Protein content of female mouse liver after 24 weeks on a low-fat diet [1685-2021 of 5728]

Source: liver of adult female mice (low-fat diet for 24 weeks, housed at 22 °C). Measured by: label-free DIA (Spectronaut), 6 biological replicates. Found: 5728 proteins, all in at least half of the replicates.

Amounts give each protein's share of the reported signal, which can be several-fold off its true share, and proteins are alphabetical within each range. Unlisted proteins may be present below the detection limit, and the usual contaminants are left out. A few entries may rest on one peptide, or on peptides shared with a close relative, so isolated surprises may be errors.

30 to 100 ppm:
gene name	protein name
A1cf	APOBEC1 complementation factor
Abca6	ATP-binding cassette sub-family A member 6
Abcd2	ATP-binding cassette sub-family D member 2
Abcf1	ATP-binding cassette sub-family F member 1
Acot7	Cytosolic acyl coenzyme A thioester hydrolase
Acot8	Acyl-coenzyme A thioesterase 8
Acp6	Lysophosphatidic acid phosphatase type 6
Actr1b	Beta-centractin
Adtrp	Androgen-dependent TFPI-regulating protein
Agmo	Alkylglycerol monooxygenase
Akap12	A-kinase anchor protein 12
Alcam	CD166 antigen
Alg5	Dolichyl-phosphate beta-glucosyltransferase
Anxa3	Annexin A3
Ap1g1	AP-1 complex subunit gamma-1
Ap1m1	AP-1 complex subunit mu-1
Ap1s1	AP-1 complex subunit sigma-1A
Ap2s1	AP-2 complex subunit sigma
Api5	Apoptosis inhibitor 5
Apoa2	Apolipoprotein A-II
Arhgdib	Rho GDP-dissociation inhibitor 2
Arl6ip5	PRA1 family protein 3
Armc1	Armadillo repeat-containing protein 1
Arpp19	cAMP-regulated phosphoprotein 19
Asb7	Ankyrin repeat and SOCS box protein 7
Asgr2	Asialoglycoprotein receptor 2
Atp5mf	ATP synthase F(0) complex subunit f, mitochondrial
Auh	Methylglutaconyl-CoA hydratase, mitochondrial
Bola1	BolA-like protein 1
Bpgm	Bisphosphoglycerate mutase
C1qbp	Complement component 1 Q subcomponent-binding protein, mitochondrial
C2cd2	C2 domain-containing protein 2
Capza1	F-actin-capping protein subunit alpha-1
Carhsp1	Calcium-regulated heat stable protein 1
Casp3	Caspase-3
Ccdc47	PAT complex subunit CCDC47
Cd47	Leukocyte surface antigen CD47
Cdh2	Cadherin-2
Cdipt	CDP-diacylglycerol--inositol 3-phosphatidyltransferase
Cds2	Phosphatidate cytidylyltransferase 2
Cep41	Centrosomal protein of 41 kDa
Cfi	Complement factor I
Chchd2	Coiled-coil-helix-coiled-coil-helix domain-containing protein 2
Chchd4	Mitochondrial intermembrane space import and assembly protein 40
Chmp3	Charged multivesicular body protein 3
Chmp4b	Charged multivesicular body protein 4b
Cisd2	CDGSH iron-sulfur domain-containing protein 2
Clic4	Chloride intracellular channel protein 4
Clpp	ATP-dependent Clp protease proteolytic subunit, mitochondrial
Cmas	N-acylneuraminate cytidylyltransferase
Cmpk2	UMP-CMP kinase 2, mitochondrial
Cmtr1	Cap-specific mRNA (nucleoside-2'-O-)-methyltransferase 1
Cnpy3	Protein canopy homolog 3
Coa7	Cytochrome c oxidase assembly factor 7
Cops4	COP9 signalosome complex subunit 4
Cops5	COP9 signalosome complex subunit 5
Cops6	COP9 signalosome complex subunit 6
Cops8	COP9 signalosome complex subunit 8
Coro1c	Coronin-1C
Crat	Carnitine O-acetyltransferase
Cryl1	Lambda-crystallin homolog
Csde1	Cold shock domain-containing protein E1
Cse1l	Exportin-2
Csnk2a1	Casein kinase II subunit alpha
Ctsa	Lysosomal protective protein
Ctsl	Procathepsin L
Cyp17a1	Steroid 17-alpha-hydroxylase/17,20 lyase
Dag1	Dystroglycan 1
Dpm1	Dolichol-phosphate mannosyltransferase subunit 1
Ecm1	Extracellular matrix protein 1
Eefsec	Selenocysteine-specific elongation factor
Ehd1	EH domain-containing protein 1
Ei24	Etoposide-induced protein 2.4
Eif1ax	Eukaryotic translation initiation factor 1A, X-chromosomal
Eif3g	Eukaryotic translation initiation factor 3 subunit G
Eif3h	Eukaryotic translation initiation factor 3 subunit H
Eif4g2	Eukaryotic translation initiation factor 4 gamma 2
Eloc	Elongin-C
Emc2	ER membrane protein complex subunit 2
Emilin1	EMILIN-1
Endog	Endonuclease G, mitochondrial
Erg28	Ergosterol biosynthetic protein 28 homolog
Ermp1	Endoplasmic reticulum metallopeptidase 1
Erp29	Endoplasmic reticulum resident protein 29
Etnppl	Ethanolamine-phosphate phospho-lyase
Eva1a	Protein eva-1 homolog A
Ewsr1	RNA-binding protein EWS
F10	Coagulation factor X
FAM120A	Constitutive coactivator of PPAR-gamma-like protein 1
Fbl	rRNA 2'-O-methyltransferase fibrillarin
Fkbp5	Peptidyl-prolyl cis-trans isomerase FKBP5
Fyco1	FYVE and coiled-coil domain-containing protein 1
G3bp2	Ras GTPase-activating protein-binding protein 2
Gar1	H/ACA ribonucleoprotein complex subunit 1
Gart	Trifunctional purine biosynthetic protein adenosine-3
Gcn1	Stalled ribosome sensor GCN1
Gfus	GDP-L-fucose synthase
Gls	Glutaminase kidney isoform, mitochondrial
Gmpr2	GMP reductase 2
Gps1	COP9 signalosome complex subunit 1
Gsdmd	Gasdermin-D
Gstm5	Glutathione S-transferase Mu 5
Gstm7	Glutathione S-transferase Mu 7
H3c2	Histone H3.2
Hacd2	Very-long-chain (3R)-3-hydroxyacyl-CoA dehydratase 2
Hdac2	Histone deacetylase 2
Hnrnpab	Heterogeneous nuclear ribonucleoprotein A/B
Hnrnpul2	Heterogeneous nuclear ribonucleoprotein U-like protein 2
Hpgd	15-hydroxyprostaglandin dehydrogenase [NAD(+)]
Hsph1	Heat shock protein 105 kDa
Iars1	Isoleucine--tRNA ligase, cytoplasmic
Igkv6-17	Immunoglobulin kappa chain variable 6-17
Ilvbl	2-hydroxyacyl-CoA lyase 2
Ist1	IST1 homolog
Itga1	Integrin alpha-1
Itih1	Inter-alpha-trypsin inhibitor heavy chain H1
Kif5b	Kinesin-1 heavy chain
Kifc1	Kinesin-like protein KIFC1
Kmt2a	Histone-lysine N-methyltransferase 2A
L3hypdh	Trans-L-3-hydroxyproline dehydratase
Lamp1	Lysosome-associated membrane glycoprotein 1
Larp1	La-related protein 1
Lars1	Leucine--tRNA ligase, cytoplasmic
Lgals3	Galectin-3
Lgmn	Legumain
Lpp	Lipoma-preferred partner homolog
Lsm8	U6 snRNA-associated Sm-like protein LSm8
Luc7l2	Putative RNA-binding protein Luc7-like 2
Macf1	Microtubule-actin cross-linking factor 1, isoforms 1/2/3/4
Magt1	Dolichyl-diphosphooligosaccharide--protein glycosyltransferase subunit MAGT1
Man2b1	Lysosomal alpha-mannosidase
Mapre1	Microtubule-associated protein RP/EB family member 1
Marcks	Myristoylated alanine-rich C-kinase substrate
Mars1	Methionine--tRNA ligase, cytoplasmic
Mcts1	Malignant T-cell-amplified sequence 1
Med13	Mediator of RNA polymerase II transcription subunit 13
Memo1	Protein MEMO1
Micos13	MICOS complex subunit MIC13
Mlec	Malectin
Mmab	Corrinoid adenosyltransferase MMAB
Mocs2	Molybdopterin synthase sulfur carrier subunit
Mrpl14	Large ribosomal subunit protein uL14m
Mrps23	Small ribosomal subunit protein mS23
Mrps27	Small ribosomal subunit protein mS27
Msh6	DNA mismatch repair protein Msh6
Mtch1	Mitochondrial carrier homolog 1
Mtfp1	Mitochondrial fission process protein 1
Mthfs	5-formyltetrahydrofolate cyclo-ligase
Mtnd5	NADH-ubiquinone oxidoreductase chain 5
Naa10	N-alpha-acetyltransferase 10
Naa15	N-alpha-acetyltransferase 15, NatA auxiliary subunit
Naga	Alpha-N-acetylgalactosaminidase
Nap1l4	Nucleosome assembly protein 1-like 4
Napsa	Napsin-A
Ndufa3	NADH dehydrogenase [ubiquinone] 1 alpha subcomplex subunit 3
Nek7	Serine/threonine-protein kinase Nek7
Nfia	Nuclear factor 1 A-type
Nras	GTPase NRas
Nsf	Vesicle-fusing ATPase
Opa1	Dynamin-like GTPase OPA1, mitochondrial
Opa3	Optic atrophy 3 protein homolog
Osbpl1a	Oxysterol-binding protein-related protein 1
Ostf1	Osteoclast-stimulating factor 1
Oxa1l	Mitochondrial inner membrane protein OXA1L
P01638	Ig kappa chain V-V region L6
P01644	Ig kappa chain V-V region HP R16.7
P01675	Ig kappa chain V-VI region XRPC 44
P01724	Ig lambda-1 chain V regions MOPC 104E/RPC20/J558/S104
P03987	Ig gamma-3 chain C region
Paqr9	Membrane progesterone receptor epsilon
Parp9	Protein mono-ADP-ribosyltransferase PARP9
Pcnp	PEST proteolytic signal-containing nuclear protein
Pdcd5	Programmed cell death protein 5
Pdk2	[Pyruvate dehydrogenase (acetyl-transferring)] kinase isozyme 2, mitochondrial
Pef1	Peflin
Pex11g	Peroxisomal membrane protein 11C
Pex16	Peroxisomal membrane protein PEX16
Pex5	Peroxisomal targeting signal 1 receptor
Pex6	Peroxisomal ATPase PEX6
Pfkl	ATP-dependent 6-phosphofructokinase, liver type
Pgm2	Phosphopentomutase
Pgm3	Phosphoacetylglucosamine mutase
Pgp	Glycerol-3-phosphate phosphatase
Phyh	Phytanoyl-CoA dioxygenase, peroxisomal
Picalm	Phosphatidylinositol-binding clathrin assembly protein
Pigr	Polymeric immunoglobulin receptor
Pik3ca	Phosphatidylinositol 4,5-bisphosphate 3-kinase catalytic subunit alpha isoform
Ppa2	Inorganic pyrophosphatase 2, mitochondrial
Ppcs	Phosphopantothenate--cysteine ligase
Ppp1ca	Serine/threonine-protein phosphatase PP1-alpha catalytic subunit
Ppp1r8	Nuclear inhibitor of protein phosphatase 1
Prkaa2	5'-AMP-activated protein kinase catalytic subunit alpha-2
Prkar1a	cAMP-dependent protein kinase type I-alpha regulatory subunit
Psip1	PC4 and SFRS1-interacting protein
Ptgs1	Prostaglandin G/H synthase 1
Pxmp4	Peroxisomal membrane protein 4
Pyroxd2	Pyridine nucleotide-disulfide oxidoreductase domain-containing protein 2
Q8VE95	UPF0598 protein C8orf82 homolog
Rab6a	Ras-related protein Rab-6A
Rac2	Ras-related C3 botulinum toxin substrate 2
Rap1b	Ras-related protein Rap-1b
Rbm14	RNA-binding protein 14
Reep5	Receptor expression-enhancing protein 5
Rfx1	MHC class II regulatory factor RFX1
Rhot1	Mitochondrial Rho GTPase 1
Romo1	Reactive oxygen species modulator 1
Rps29	Small ribosomal subunit protein uS14
Rtn1	Reticulon-1
Ruvbl1	RuvB-like 1
Ruvbl2	RuvB-like 2
S100a13	Protein S100-A13
S100a6	Protein S100-A6
Safb	Scaffold attachment factor B1
Sap18	Histone deacetylase complex subunit SAP18
Scarb2	Lysosome membrane protein 2
Sde2	Splicing regulator SDE2
Sec31b	Protein transport protein Sec31B
Sec62	Translocation protein SEC62
Serpinh1	Serpin H1
Set	Protein SET
Sfxn2	Sideroflexin-2
Sgpl1	Sphingosine-1-phosphate lyase 1
Sh3bgrl3	SH3 domain-binding glutamic acid-rich-like protein 3
Sirt2	NAD-dependent protein deacetylase sirtuin-2
Slc16a1	Monocarboxylate transporter 1
Slc16a10	Monocarboxylate transporter 10
Slc25a45	Solute carrier family 25 member 45
Slc26a1	Sulfate anion transporter 1
Slc30a6	Zinc transporter 6
Slc38a4	Sodium-coupled neutral amino acid transporter 4
Slc4a1	Band 3 anion transport protein
Slc4a4	Electrogenic sodium bicarbonate cotransporter 1
Slc6a12	Sodium- and chloride-dependent betaine transporter
Smap	Small acidic protein
Smap2	Stromal membrane-associated protein 2
Smg7	Nonsense-mediated mRNA decay factor SMG7
Snrnp70	U1 small nuclear ribonucleoprotein 70 kDa
Snu13	NHP2-like protein 1
Snx1	Sorting nexin-1
Soat2	Sterol O-acyltransferase 2
Sorbs2	Sorbin and SH3 domain-containing protein 2
Spg11	Spatacsin
Sri	Sorcin
Srp14	Signal recognition particle 14 kDa protein
Srsf5	Serine/arginine-rich splicing factor 5
Stard5	StAR-related lipid transfer protein 5
Sts	Steryl-sulfatase
Stx12	Syntaxin-12
Syap1	Synapse-associated protein 1
Sypl1	Synaptophysin-like protein 1
Tagln	Transgelin
Tbcb	Tubulin-folding cofactor B
Timm17b	Mitochondrial import inner membrane translocase subunit Tim17-B
Timm50	Mitochondrial import inner membrane translocase subunit TIM50
Timm8a1	Mitochondrial import inner membrane translocase subunit Tim8 A
Timm9	Mitochondrial import inner membrane translocase subunit Tim9
Tmem11	Transmembrane protein 11, mitochondrial
Tmem167a	Protein kish-A
Tmem214	Transmembrane protein 214
Tmem256	Transmembrane protein 256
Tor1aip2	Torsin-1A-interacting protein 2
Trmt2a	tRNA (uracil-5-)-methyltransferase homolog A
Tsfm	Elongation factor Ts, mitochondrial
Tsn	Translin
Tubb6	Tubulin beta-6 chain
Twf1	Twinfilin-1
U2af1	Splicing factor U2AF 35 kDa subunit
Uap1l1	UDP-N-acetylhexosamine pyrophosphorylase-like protein 1
Ube2l3	Ubiquitin-conjugating enzyme E2 L3
Ube2m	NEDD8-conjugating enzyme Ubc12
Ubxn1	UBX domain-containing protein 1
Ubxn4	UBX domain-containing protein 4
Ufd1	Ubiquitin recognition factor in ER-associated degradation protein 1
Ugt1a2	UDP-glucuronosyltransferase 1-2
Usp10	Ubiquitin carboxyl-terminal hydrolase 10
Vamp4	Vesicle-associated membrane protein 4
Vma21	Vacuolar ATPase assembly integral membrane protein Vma21
Vnn1	Pantetheinase
Vps26a	Vacuolar protein sorting-associated protein 26A
Wars1	Tryptophan--tRNA ligase, cytoplasmic
Wbp2	WW domain-binding protein 2
Xpnpep1	Xaa-Pro aminopeptidase 1
Yeats4	YEATS domain-containing protein 4
Ywhaq	14-3-3 protein theta
Zyx	Zyxin

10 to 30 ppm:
symbol	name
Abcb7	Iron-sulfur clusters transporter ABCB7, mitochondrial
Acadsb	Short/branched chain specific acyl-CoA dehydrogenase, mitochondrial
Adh4	All-trans-retinol dehydrogenase [NAD(+)] ADH4
Apmap	Adipocyte plasma membrane-associated protein
Arhgap1	Rho GTPase-activating protein 1
Arl8b	ADP-ribosylation factor-like protein 8B
Atxn7l3b	Ataxin-7-like protein 3B
Btd	Biotinidase
Ca8	Carbonic anhydrase-related protein
Cars1	Cysteine--tRNA ligase, cytoplasmic
Clic1	Chloride intracellular channel protein 1
Cobll1	Cordon-bleu protein-like 1
Cyfip1	Cytoplasmic FMR1-interacting protein 1
Dazap1	DAZ-associated protein 1
Dcps	m7GpppX diphosphatase
Dcun1d1	DCN1-like protein 1
Dlg1	Disks large homolog 1
Dsp	Desmoplakin
Dtx3l	E3 ubiquitin-protein ligase DTX3L
Eif3k	Eukaryotic translation initiation factor 3 subunit K
Etf1	Eukaryotic peptide chain release factor subunit 1
Galt	Galactose-1-phosphate uridylyltransferase
Ghitm	Growth hormone-inducible transmembrane protein
Gmps	GMP synthase [glutamine-hydrolyzing]
Gorasp2	Golgi reassembly-stacking protein 2
Ifi35	Interferon-induced 35 kDa protein homolog
Kpna3	Importin subunit alpha-4
Lactb	Serine beta-lactamase-like protein LACTB, mitochondrial
Map2k1	Dual specificity mitogen-activated protein kinase kinase 1
Mapre3	Microtubule-associated protein RP/EB family member 3
Mrpl12	Large ribosomal subunit protein bL12m
Mrpl43	Large ribosomal subunit protein mL43
Mrps33	Small ribosomal subunit protein mS33
Nans	N-acetylneuraminate-9-phosphate synthase
Necap1	Adaptin ear-binding coat-associated protein 1
Nif3l1	NIF3-like protein 1
Pafah1b1	Platelet-activating factor acetylhydrolase IB subunit beta
Pafah2	Platelet-activating factor acetylhydrolase 2, cytoplasmic
Pdap1	28 kDa heat- and acid-stable phosphoprotein
Phpt1	14 kDa phosphohistidine phosphatase
Prkar2a	cAMP-dependent protein kinase type II-alpha regulatory subunit
Ptpn6	Tyrosine-protein phosphatase non-receptor type 6
Pts	6-pyruvoyl tetrahydrobiopterin synthase
Rab1b	Ras-related protein Rab-1B
Sephs1	Selenide, water dikinase 1
Stat5b	Signal transducer and activator of transcription 5B
Stxbp5	Syntaxin-binding protein 5
Tbcel	Tubulin-specific chaperone cofactor E-like protein
Tbl2	Transducin beta-like protein 2
Tm9sf4	Transmembrane 9 superfamily member 4
Trmt112	Multifunctional methyltransferase subunit TRM112-like protein
Ykt6	Synaptobrevin homolog YKT6